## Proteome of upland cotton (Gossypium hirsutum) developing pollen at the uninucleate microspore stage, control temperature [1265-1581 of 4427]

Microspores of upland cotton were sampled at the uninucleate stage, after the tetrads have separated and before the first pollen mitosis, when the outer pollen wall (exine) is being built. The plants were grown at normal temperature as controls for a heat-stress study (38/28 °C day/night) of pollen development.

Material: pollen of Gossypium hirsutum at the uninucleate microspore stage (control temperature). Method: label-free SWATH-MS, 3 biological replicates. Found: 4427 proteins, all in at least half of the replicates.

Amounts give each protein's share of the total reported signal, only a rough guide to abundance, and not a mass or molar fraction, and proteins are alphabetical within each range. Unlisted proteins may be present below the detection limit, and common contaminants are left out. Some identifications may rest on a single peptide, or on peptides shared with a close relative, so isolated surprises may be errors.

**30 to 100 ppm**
• A0A1U8HT19
• A0A1U8HTG2
• A0A1U8HVP5
• A0A1U8IP17
• A0A1U8IPQ9
• A0A1U8ITB1
• A0A1U8JET2
• A0A1U8JHB6
• A0A1U8K3B9
• A0A1U8KAU0
• A0A1U8KDF0
• A0A1U8KEQ7
• A0A1U8KL46
• A0A1U8KWP8
• A0A1U8LAG4
• A0A1U8LWE1
• A0A1U8M440
• A0A1U8MLN3
• A0A1U8MPM8
• A0A1U8N052
• A0A1U8N499
• A0A1U8N506
• A0A1U8N8M7
• A0A1U8NH64
• A0A1U8NKG7
• A0A1U8NLG7
• A0A1U8NVT6
• A0A1U8P3I3
• A0A1U8P7R5
• A0A1U8PHD8
• AOC3 allene-oxide cyclase [A0A0U2KVS8]
• atp4 ATP synthase protein MI25 [S4SKT0]
• CAD5 cinnamyl-alcohol dehydrogenase [E4W6N0]
• CHS5 Chalcone synthase [B5LXY1]
• CSD3s Superoxide dismutase [Cu-Zn] [B2LYS0]
• DET3 V-type proton ATPase subunit C [Q0PGG3]
• FTL Flowering locus T-like protein [E0ADH7]
• I1T4T6 Sucrose synthase
• I3NMV3 Exocyst complex component SEC10-like
• LOC107886428 Nuclear transport factor 2B isoform X1 [A0A1U8HIG6]
• LOC107887195 Glutathione reductase [A0A1U8HLC7]
• LOC107887231 Probable calcium-binding protein CML27 [A0A1U8HU70]
• LOC107887329 Reticulon-like protein [A0A1U8HLT3]
• LOC107887632 Acyl-CoA-binding domain-containing protein 4 [A0A1U8HVL3]
• LOC107888492 NADPH-dependent aldehyde reductase-like protein, chloroplastic [A0A1U8HVY6]
• LOC107888555 Chaperone protein ClpB3, chloroplastic [A0A1U8HQ81]
• LOC107888562 Probable ubiquitin conjugation factor E4 [A0A1U8HXV3]
• LOC107888950 dihydrolipoyl dehydrogenase [A0A1U8HXP6]
• LOC107889330 Small ribosomal subunit protein uS5 [A0A1U8HT40]
• LOC107889708 Arginine biosynthesis bifunctional protein ArgJ, chloroplastic [A0A1U8I234]
• LOC107889711 inorganic diphosphatase [A0A1U8HUP4]
• LOC107889725 Protein CANDIDATE G-PROTEIN COUPLED RECEPTOR 7 [A0A1U8I0L9]
• LOC107890651 transaldolase [A0A1U8HXC0]
• LOC107891002 glutathione transferase [A0A1U8I5U3]
• LOC107891074 Aldo-keto reductase family 4 member C8 isoform X2 [A0A1U8HYX5]
• LOC107891559 ERBB-3 BINDING PROTEIN 1 [A0A1U8I6P0]
• LOC107891564 26S proteasome non-ATPase regulatory subunit 7 homolog A [A0A1U8I817]
• LOC107891656 Lactoylglutathione lyase [A0A1U8I175]
• LOC107891787 Epoxide hydrolase A [A0A1U8I1R7]
• LOC107891898 Electron transfer flavoprotein subunit beta [A0A1U8I260]
• LOC107891954 Probable voltage-gated potassium channel subunit beta [A0A1U8I2A6]
• LOC107892005 UDP-arabinopyranose mutase [A0A1U8I2J6]
• LOC107892044 ATP-dependent Clp protease ATP-binding subunit CLPT1, chloroplastic-like [A0A1U8I2M8]
• LOC107892194 Glucose-6-phosphate 1-dehydrogenase [A0A1U8I8X7]
• LOC107892242 Ras-related protein RABB1b [A0A1U8IAG0]
• LOC107892479 Uncharacterized protein isoform X2 [A0A1U8I9X6]
• LOC107892865 NADPH-dependent aldo-keto reductase, chloroplastic [A0A1U8IC84]
• LOC107894156 Universal stress protein PHOS34 [A0A1U8I9H6]
• LOC107894220 Binding partner of ACD11 1 [A0A1U8IA12]
• LOC107894720 Cysteine synthase [A0A1U8IB80]
• LOC107894742 Uncharacterized protein LOC107894742 [A0A1U8IBH9]
• LOC107894822 LOW QUALITY PROTEIN: probable aldo-keto reductase 1 [A0A1U8IBN7]
• LOC107895083 acetylglutamate kinase [A0A1U8ICG4]
• LOC107895113 FAM10 family protein At4g22670 [A0A1U8IIX9]
• LOC107895238 UTP--glucose-1-phosphate uridylyltransferase [D2D2Z1]
• LOC107895267 Probable bifunctional methylthioribulose-1-phosphate dehydratase/enolase-phosphatase E1 isoform X1 [A0A1U8IJI3]
• LOC107896312 Dihydrolipoamide acetyltransferase component of pyruvate dehydrogenase complex [A0A1U8IM90]
• LOC107896899 Shikimate O-hydroxycinnamoyltransferase [A0A1U8IHV5]
• LOC107897120 Carboxypeptidase [A0A1U8IIN8]
• LOC107897183 Malonate--CoA ligase [A0A1U8IQ93]
• LOC107897219 Serine-threonine kinase receptor-associated protein [A0A1U8IIZ0]
• LOC107897376 Probable mitochondrial saccharopine dehydrogenase-like oxidoreductase At5g39410 [A0A1U8IJG8]
• LOC107897525 Xaa-Pro aminopeptidase [A0A1U8IK86]
• LOC107898584 Triosephosphate isomerase, chloroplastic [A0A1U8IN64]
• LOC107900472 Heat shock protein 70 [D2D325]
• LOC107900511 Aspartate aminotransferase [A0A1U8IZ23]
• LOC107900528 Clathrin heavy chain [A0A1U8IZ45]
• LOC107901047 Ubiquinone biosynthesis protein [A0A1U8IW80]
• LOC107901251 ToMV susceptible protein tm-1(GCR26) [A0A1U8IX49]
• LOC107901547 Esterase YitV [A0A1U8IY82]
• LOC107901637 Probable sarcosine oxidase [A0A1U8J4R6]
• LOC107901644 protein-serine/threonine phosphatase [A0A1U8IYJ6]
• LOC107902055 Survival of motor neuron-related-splicing factor 30 [A0A1U8J6H7]
• LOC107904173 Dirigent protein [A0A1U8J6I5]
• LOC107904686 ERAD-associated E3 ubiquitin-protein ligase component HRD3A [A0A1U8JEC7]
• LOC107904764 Uncharacterized protein At2g38710 [A0A1U8J8T3]
• LOC107904832 3'-N-debenzoyl-2'-deoxytaxol N-benzoyltransferase [A0A1U8JDQ1]
• LOC107905012 Long chain acyl-CoA synthetase 9, chloroplastic [A0A1U8J9N1]
• LOC107905263 glutathione transferase [A0A1U8JF61]
• LOC107905303 Phenylalanine ammonia-lyase [G8FRB7]
• LOC107905417 Deoxyuridine 5'-triphosphate nucleotidohydrolase [A0A1U8JB47]
• LOC107905948 Probable calcium-binding protein CML13 [A0A1U8JD50]
• LOC107907461 GDP-L-fucose synthase [A0A1U8JJ79]
• LOC107908087 Mitochondrial outer membrane protein porin of 36 kDa [A0A1U8JKN4]
• LOC107908697 Complex III subunit 9 [A0A1U8JMB3]
• LOC107908728 60S ribosomal protein L24 [A0A1U8JRU6]
• LOC107909008 5-oxoprolinase-like [A0A1U8JNL4]
• LOC107909031 Porphobilinogen deaminase, chloroplastic [A0A1U8JNP4]
• LOC107909179 phosphoenolpyruvate carboxylase [A0A1U8JV22]
• LOC107909466 Proteasome subunit alpha type [A0A1U8JQD5]
• LOC107909556 Vacuolar-sorting protein BRO1 [A0A1U8JQT8]
• LOC107909693 AP-1 complex subunit mu-2 isoform X1 [A0A1U8JRD0]
• LOC107910071 Mitochondrial pyruvate carrier [A0A1U8JX08]
• LOC107910188 7-methyl-GTP pyrophosphatase isoform X3 [A0A1U8JYS8]
• LOC107910246 14-3-3-like protein B [A0A1U8JYZ9]
• LOC107910889 Histone deacetylase complex subunit SAP18 [A0A1U8JVJ1]
• LOC107910960 Ferredoxin-2, mitochondrial [A0A1U8JVT3]
• LOC107912119 Small ribosomal subunit protein uS5 [A0A1U8JZG0]
• LOC107912346 Zinc finger BED domain-containing protein DAYSLEEPER isoform X2 [A0A1U8K5T7]
• LOC107912538 peptidylprolyl isomerase [A0A1U8K6I5]
• LOC107913198 Zerumbone synthase [A0A1U8K3W1]
• LOC107913202 Phosphoglycerate mutase-like protein 4 isoform X4 [A0A1U8K985]
• LOC107913284 Mitochondrial outer membrane protein porin 2 [A0A1U8K476]
• LOC107913347 Branched-chain-amino-acid aminotransferase [A0A1U8K8V4]
• LOC107913361 COMPASS-like H3K4 histone methylase component WDR5A [A0A1U8K4L5]
• LOC107913416 Elongation factor 1-delta [A0A1U8KA11]
• LOC107913657 Acyl-coenzyme A oxidase [A0A1U8KA08]
• LOC107913702 Protein DEFECTIVE IN EXINE FORMATION 1 [A0A1U8K5V4]
• LOC107913835 alanine transaminase [A0A1U8K672]
• LOC107913902 Golgin candidate 5-like [A0A1U8K6D0]
• LOC107914012 Mitochondrial phosphate carrier protein 3, mitochondrial [A0A1U8KC34]
• LOC107914190 glutathione transferase [A0A1U8K7L3]
• LOC107914295 Splicing factor 3B subunit 4 [A0A1U8KDB3]
• LOC107914526 Vacuolar-sorting receptor 1 isoform X2 [A0A1U8KE68]
• LOC107914801 Methylcrotonoyl-CoA carboxylase subunit alpha, mitochondrial [A0A1U8K9Z7]
• LOC107914878 NADH dehydrogenase [ubiquinone] 1 alpha subcomplex subunit 13 [A0A1U8KFE1]
• LOC107915089 Major pollen allergen Bet v 1-A [A0A1U8KB28]
• LOC107915116 Methylenetetrahydrofolate reductase [A0A1U8KB63]
• LOC107915172 dolichyl-diphosphooligosaccharide--protein glycotransferase [A0A1U8KBG6]
• LOC107915922 Probable peroxygenase 3 [A0A1U8KDP9]
• LOC107916256 Protein transport protein SEC23 [A0A1U8KIY0]
• LOC107916347 60S ribosomal protein L28-1 [A0A1U8KEX3]
• LOC107916660 pyridoxal kinase [A0A1U8KG77]
• LOC107917818 Peptide-N4-(N-acetyl-beta- glucosaminyl)asparagine amidase A [A0A1U8KPJ5]
• LOC107918076 Cysteine proteinase RD21A [A0A1U8KQS9]
• LOC107919820 Dihydrolipoamide acetyltransferase component of pyruvate dehydrogenase complex [A0A1U8KUK3]
• LOC107920007 Secretory carrier-associated membrane protein [A0A1U8KVB9]
• LOC107920028 Protein MODIFIER OF SNC1 11 isoform X1 [A0A1U8KVF4]
• LOC107920151 Alpha-xylosidase 1 [A0A1U8KWN3]
• LOC107920188 Transmembrane emp24 domain-containing protein p24delta9 [A0A1U8KW08]
• LOC107920363 Rubisco accumulation factor 1.1, chloroplastic [A0A1U8KSU1]
• LOC107920371 Protein SPIRAL1-like 1 [A0A1U8KWT6]
• LOC107920379 DNA damage-inducible protein 1-like [A0A1U8KSX6]
• LOC107920787 ATP-dependent Clp protease proteolytic subunit [A0A1U8KUJ0]
• LOC107921018 Mitochondrial import inner membrane translocase subunit TIM50 [A0A1U8KZ62]
• LOC107922921 Mavicyanin [A0A1U8L651]
• LOC107922925 60S ribosomal protein L8-3 [A0A1U8L5F9]
• LOC107924203 Cytochrome b5 [A0A1U8L5Y9]
• LOC107924208 Glycosyltransferase [A0A1U8L9I5]
• LOC107924236 Pyruvate dehydrogenase E1 component subunit alpha [A0A1U8LAA0]
• LOC107924256 Bromodomain-containing protein 4 [A0A1U8L672]
• LOC107924282 Probable ADP-ribosylation factor GTPase-activating protein AGD8 [A0A1U8L9S8]
• LOC107924314 dihydroorotase [A0A1U8LAL3]
• LOC107924447 AT-hook motif nuclear-localized protein [A0A1U8LAJ2]
• LOC107924626 Binding partner of ACD11 1 [A0A1U8L7R5]
• LOC107924670 acetyl-CoA C-acyltransferase [A0A1U8L7Y0]
• LOC107924743 Monothiol glutaredoxin-S10 [A0A1U8L885]
• LOC107925149 Uncharacterized protein isoform X1 [A0A1U8L9D8]
• LOC107925160 Polyadenylate-binding protein RBP45 isoform X1 [A0A1U8LCZ3]
• LOC107925362 Ribonuclease P protein subunit p25-like protein isoform X3 [A0A1U8LDR5]
• LOC107925452 Ubiquitin domain-containing protein DSK2a [A0A1U8LAK0]
• LOC107925548 60S acidic ribosomal protein P2A [A0A1U8LF15]
• LOC107925690 Secoisolariciresinol dehydrogenase isoform X1 [A0A1U8LFF7]
• LOC107926255 Enhancer of mRNA-decapping protein 4 [A0A1U8LH94]
• LOC107926324 Ras-related protein RABH1b [A0A1U8MJS6]
• LOC107926488 RNA helicase [A0A1U8LHH4]
• LOC107926815 Flowering locus K homology domain isoform X1 [A0A1U8LF30]
• LOC107927126 Transcription factor Pur-alpha 1 isoform X2 [A0A1U8LKA5]
• LOC107927608 Copper transport protein ATX1 [A0A1U8LLZ5]
• LOC107927784 dihydroxy-acid dehydratase [A0A1U8LIG4]
• LOC107928000 Glycine-rich RNA-binding protein GRP2A [A0A1U8LME9]
• LOC107928143 Peptidyl-prolyl cis-trans isomerase [A0A1U8LMX5]
• LOC107928203 60S acidic ribosomal protein P2A [A0A1U8LK33]
• LOC107928244 phosphoribosylamine--glycine ligase [A0A1U8LK70]
• LOC107928605 Eukaryotic translation initiation factor 3 subunit B [A0A1U8LPI0]
• LOC107928685 NADH dehydrogenase [ubiquinone] flavoprotein 1, mitochondrial [A0A1U8LQF8]
• LOC107928919 Vacuolar-sorting receptor 3 isoform X2 [A0A1U8LR69]
• LOC107928970 glutamate--tRNA ligase [A0A1U8LMM0]
• LOC107929143 Pre-mRNA-processing factor 19 [A0A1U8LS05]
• LOC107929172 Transmembrane emp24 domain-containing protein p24beta3 [A0A1U8LNC1]
• LOC107929398 GTP-binding protein YPTM2 [A0A1U8LSA0]
• LOC107929675 RGG repeats nuclear RNA binding protein A [A0A1U8LPZ0]
• LOC107930153 Probable envelope ADP,ATP carrier protein, chloroplastic [A0A1U8LVF8]
• LOC107930430 3-isopropylmalate dehydratase large subunit, chloroplastic isoform X1 [A0A1U8LWG0]
• LOC107931242 FAD synthase [A0A1U8LYT9]
• LOC107931350 Aspartate aminotransferase [A0A1U8LW26]
• LOC107931472 26S proteasome non-ATPase regulatory subunit 6 homolog [A0A1U8LW88]
• LOC107931602 Cytochrome b-c1 complex subunit 8 [A0A1U8LWX8]
• LOC107932069 dolichyl-diphosphooligosaccharide--protein glycotransferase [A0A1U8LY39]
• LOC107932167 inorganic diphosphatase [A0A1U8LYJ9]
• LOC107932267 Saposin B-type domain-containing protein [A0A1U8M2E6]
• LOC107932487 Ferredoxin [A0A1U8LZM9]
• LOC107932523 Uncharacterized protein At2g27730, mitochondrial [A0A1U8M309]
• LOC107932892 Probable aspartyl aminopeptidase [A0A1U8M118]
• LOC107933098 Stress-induced-phosphoprotein 1 [A0A1U8M1S0]
• LOC107933484 Conserved oligomeric Golgi complex subunit 7 [A0A1U8M318]
• LOC107933578 AT-hook motif nuclear-localized protein [A0A1U8M6M4]
• LOC107933661 1-deoxy-D-xylulose-5-phosphate reductoisomerase [A0A1U8M3P7]
• LOC107934109 EKC/KEOPS complex subunit Tprkb [A0A1U8M8H6]
• LOC107934292 phosphoglycolate phosphatase [A0A1U8M5R7]
• LOC107934847 RNA helicase [A0A1U8M7R1]
• LOC107935207 Inositol-tetrakisphosphate 1-kinase [A0A1U8M8U2]
• LOC107935332 Delta-1-pyrroline-5-carboxylate synthase [A0A1U8M978]
• LOC107935464 60S ribosomal protein L35a-1 [A0A1U8M9X3]
• LOC107936572 Gamma carbonic anhydrase 1, mitochondrial [A0A1U8MD91]
• LOC107937160 Ankyrin-1 [A0A1U8MIS2]
• LOC107937165 Eukaryotic translation initiation factor 3 subunit M [A0A1U8MIU2]
• LOC107937731 WD-40 repeat-containing protein MSI4 [A0A1U8MKQ8]
• LOC107938005 methylcrotonoyl-CoA carboxylase [A0A1U8MI87]
• LOC107938153 D-3-phosphoglycerate dehydrogenase [A0A1U8MMH1]
• LOC107938200 UDP-glucuronate decarboxylase [A0A1U8MMM3]
• LOC107938468 26S proteasome non-ATPase regulatory subunit 2 homolog [A0A1U8MJY4]
• LOC107938475 Pyruvate dehydrogenase E1 component subunit beta [A0A1U8MNM6]
• LOC107938720 Glycoprotease 2 [A0A1U8MPA9]
• LOC107939691 Macrophage migration inhibitory factor homolog [A0A1U8MSM6]
• LOC107940215 Tryptophan synthase alpha chain isoform X2 [A0A1U8MQM1]
• LOC107940419 5-methyltetrahydropteroyltriglutamate--homocysteine S-methyltransferase [A0A1U8MR50]
• LOC107941033 Mitochondrial pyruvate carrier [A0A1U8MT86]
• LOC107941169 Coatomer subunit epsilon [A0A1U8MX74]
• LOC107942329 L-aspartate oxidase [A0A1U8N131]
• LOC107942814 Pyruvate kinase [A0A1U8N2G9]
• LOC107942918 26S proteasome non-ATPase regulatory subunit 1 homolog [A0A1U8MZA5]
• LOC107943561 Ribosomal protein [A0A1U8N4P7]
• LOC107944187 Cell division cycle protein 48 homolog [A0A1U8N3A7]
• LOC107945095 RNA-binding protein Y14 [A0A1U8N642]
• LOC107945114 Transmembrane emp24 domain-containing protein p24delta4 [A0A1U8N665]
• LOC107945141 DNA-directed RNA polymerases II, IV and V subunit 3 [A0A1U8N9N3]
• LOC107945533 ATP synthase subunit O, mitochondrial [A0A1U8N7X6]
• LOC107945734 Peroxisomal and mitochondrial division factor 2-like [A0A1U8N892]
• LOC107945975 Uncharacterized protein [A0A1U8N970]
• LOC107946107 ATP-dependent Clp protease proteolytic subunit [A0A1U8N9M7]
• LOC107946550 Nuclear transport factor 2 isoform X3 [A0A1U8NEN7]
• LOC107947153 MYG1 protein [A0A1U8NDV7]
• LOC107947202 Cytochrome b5-like isoform X1 [A0A1U8NE13]
• LOC107947792 40S ribosomal protein S10-1 [A0A1U8NFL0]
• LOC107948477 Activator of 90 kDa heat shock protein ATPase homolog [A0A1U8NKW6]
• LOC107948544 Fructose-bisphosphate aldolase [A0A1U8NHN3]
• LOC107948549 Alpha-mannosidase [A0A1U8NL57]
• LOC107948609 ribose-phosphate diphosphokinase [A0A1U8NKZ3]
• LOC107948643 Thioredoxin [A0A1U8NL27]
• LOC107948738 28 kDa heat- and acid-stable phosphoprotein [A0A1U8NIH5]
• LOC107948862 Mitochondrial uncoupling protein 1 [A0A1U8NJI8]
• LOC107948972 Probable uridine nucleosidase 2 isoform X1 [A0A1U8NM79]
• LOC107949020 monodehydroascorbate reductase (NADH) [A0A1U8NJB7]
• LOC107949178 KH domain-containing protein At4g18375-like [A0A1U8NN79]
• LOC107949182 plant cystathionine gamma-synthase [A0A1U8NKM9]
• LOC107949823 Eukaryotic peptide chain release factor subunit 1-3-like [A0A1U8NM35]
• LOC107950233 Universal stress protein PHOS32 [A0A1U8NRE3]
• LOC107950546 THO complex subunit 7A [A0A1U8NS67]
• LOC107950582 Pre-mRNA-splicing factor ISY1 homolog [A0A1U8NSK7]
• LOC107950735 Protein transport protein SEC31 homolog B [A0A1U8NSW0]
• LOC107951361 Membrane-associated 30 kDa protein, chloroplastic [A0A1U8NV64]
• LOC107951587 Small ribosomal subunit protein bS1c [A0A1U8NT64]
• LOC107951589 Dihydrolipoyl dehydrogenase [D2D319]
• LOC107951863 Ubiquitin carboxyl-terminal hydrolase [A0A1U8NWQ5]
• LOC107951869 Serine-threonine kinase receptor-associated protein [A0A1U8NX20]
• LOC107952026 Thioredoxin M-type, chloroplastic [A0A1U8NUU6]
• LOC107952120 RNA-binding protein Luc7-like 1 isoform X1 [A0A1U8NVL0]
• LOC107952741 S-(hydroxymethyl)glutathione dehydrogenase [A0A1U8NWQ0]
• LOC107953339 Ketol-acid reductoisomerase, chloroplastic [A0A1U8P1M0]
• LOC107953391 Thioredoxin M3, chloroplastic isoform X3 [A0A1U8P1V0]
• LOC107953634 Ribosomal protein L15 [A0A1U8P2A4]
• LOC107953648 Uncharacterized protein LOC107913167 [A0A1U8NZW5]
• LOC107953693 Thylakoid lumenal 16.5 kDa protein, chloroplastic [A0A1U8P026]
• LOC107953728 Glutathione peroxidase [A0A1U8P068]
• LOC107953969 Glutathione S-transferase DHAR3, chloroplastic [A0A1U8P119]
• LOC107954073 THO complex subunit 4A [A0A1U8P495]
• LOC107954103 Protein TOC75-3, chloroplastic [A0A1U8P1H1]
• LOC107954190 ABC transporter G family member 31 isoform X1 [A0A1U8P498]
• LOC107954494 Non-specific lipid-transfer protein [A0A1U8P364]
• LOC107954580 Proteasome subunit beta [A0A1U8P381]
• LOC107954677 Wound-induced basic protein-like [A0A1U8P3K1]
• LOC107954863 60S ribosomal protein L27 [A0A1U8P722]
• LOC107955141 Uncharacterized protein At2g39795, mitochondrial [A0A1U8P560]
• LOC107955358 Heat shock 70 kDa protein 17 [A0A1U8P8P6]
• LOC107956470 Methyltransferase [A0A1U8PBH5]
• LOC107957056 Non-specific lipid-transfer protein [A0A1U8PCH3]
• LOC107957237 Selenoprotein F [A0A1U8PD39]
• LOC107957589 Floral homeotic protein PMADS 1-like [U5L214]
• LOC107957810 Glucose-6-phosphate isomerase [A0A1U8PF22]
• LOC107957914 Mitochondrial outer membrane protein porin 2 [A0A1U8PCX0]
• LOC107958684 Eukaryotic translation initiation factor isoform X1 [A0A1U8PIH4]
• LOC107959036 protein disulfide-isomerase [A0A1U8PH00]
• LOC107959339 Macro domain-containing protein VPA0103 [A0A1U8PKM4]
• LOC107959378 60S acidic ribosomal protein P2-1 [A0A1U8PL37]
• LOC107959636 N-acetyl-D-glucosamine kinase [A0A1U8PJ50]
• LOC107959712 UDP-glucose 4,6-dehydratase [A0A1U8PJG2]
• LOC107959892 Spliceosome-associated protein 130 A [A0A1U8PK48]
• LOC107960131 Gamma-soluble NSF attachment protein [A0A1U8PNI2]
• LOC107960247 Eukaryotic translation initiation factor 4E-1 [A0A1U8PLH7]
• LOC107960269 Hydrolase C777.06c [A0A1U8PLK6]
• LOC107960303 Acetyltransferase component of pyruvate dehydrogenase complex [A0A1U8PLQ0]
• LOC107960407 Outer envelope pore protein 24A, chloroplastic [A0A1U8PM34]
• LOC107960440 Ras-related protein RABA1c [A0A1U8PPL1]
• LOC107961166 Flavonol 7-O-rhamnosyltransferase [A0A1U8PNW5]
• LOC107961526 Transcriptional corepressor LEUNIG_HOMOLOG isoform X1 [A0A1U8PPM8]
• LOC107961815 Ras-related protein RABF2b [A0A1U8PT57]
• LOC107961834 Small ribosomal subunit protein uS2 [A0A1U8PQQ9]
• LOC107961951 Cullin-associated NEDD8-dissociated protein 1 [A0A1U8PR55]
• LOC107962028 peptidylprolyl isomerase [A0A1U8PRD2]
• LOC107962973 Glutathione peroxidase [A0A1U8PV70]
• LOC107963675 Serine-rich adhesin for platelets [A0A1U8PWR2]
• LOC107963780 GMP synthase [glutamine-hydrolyzing] [A0A1U8PZN0]
• LOC107963871 Signal peptidase complex subunit 3 [A0A1U8PXK0]
• LOC121209837 E2 ubiquitin-conjugating enzyme [A0A1U8NEE1]
• LTP8 Non-specific lipid-transfer protein [S4TJ55]
• TCTP1 Translationally controlled tumor protein [A0A075C4Z3]